Title: Phosphoproteome of human U251 glioblastoma cells after low-dose leucettine 41

U251 glioblastoma cells were treated for 72 h with 1 µM leucettine 41, an inhibitor of the kinase DYRK1A that also hits related kinases such as the CLKs, and compared with untreated cells. DYRK1A phosphorylates cell-cycle regulators including cyclin D1 and, according to this study, the anaphase-promoting complex subunit CDC23. Phosphopeptides were enriched from whole-cell digests and measured label-free.

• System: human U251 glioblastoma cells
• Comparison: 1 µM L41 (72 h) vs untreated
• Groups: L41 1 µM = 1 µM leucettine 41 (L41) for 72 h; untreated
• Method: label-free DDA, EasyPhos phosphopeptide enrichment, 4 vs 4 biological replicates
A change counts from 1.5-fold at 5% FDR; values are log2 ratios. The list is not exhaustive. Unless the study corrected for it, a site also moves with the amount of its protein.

Of 12085 phosphorylation sites tested, 9 were higher and 8 lower in “L41 1 µM” than in “untreated”.

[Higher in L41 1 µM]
gene_name	residue	accession	description	log2_ratio	q
SQSTM1	S366	Q13501	Sequestosome-1	+3.1	0.0001
MAP2	S285	P11137	Microtubule-associated protein 2	+2.3	0.05
NOP56	S520	O00567	Nucleolar protein 56	+1.9	0.002
MEF2C	S240	Q06413	Myocyte-specific enhancer factor 2C	+1.7	0.01
MEF2C	S222	Q06413	Myocyte-specific enhancer factor 2C	+1.6	0.01
PANK2	S168	Q9BZ23	Pantothenate kinase 2, mitochondrial	+1.6	0.03
CRYAB	S19	E9PR44	Alpha-crystallin B chain	+1.3	0.01
NPY1R	S368	P25929	Neuropeptide Y receptor type 1	+1.2	0.01
CAPS	S126	Q13938	Calcyphosin	+1.0	0.01

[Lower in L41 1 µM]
gene_name	site	protein_id	protein_name	log2_ratio	q
RSF1	S629	Q96T23	Remodeling and spacing factor 1	-4.2	0.008
SPP1	S303	P10451	Osteopontin	-1.6	0.01
SQSTM1	T269	Q13501	Sequestosome-1	-1.5	0.01
SLC38A10	S685	Q9HBR0	Solute carrier family 38 member 10	-1.2	0.01
RRN3	S170 and/or S172	Q9NYV6	RNA polymerase I-specific transcription initiation factor RRN3	-1.2	0.03
EFNB2	S260	P52799	Ephrin-B2	-1.1	0.05
MIA3	S407	Q5JRA6	Transport and Golgi organization protein 1 homolog	-1.0	0.01
HMGA1	T53	P17096	High mobility group protein HMG-I/HMG-Y	-1.0	0.03

Few sites pass the significance test at this dose. Among them, sequestosome-1 S366, MAP2 S285 and two MEF2C sites rise, while RSF1 S629 falls strongly. Site intensities are not normalised to protein levels.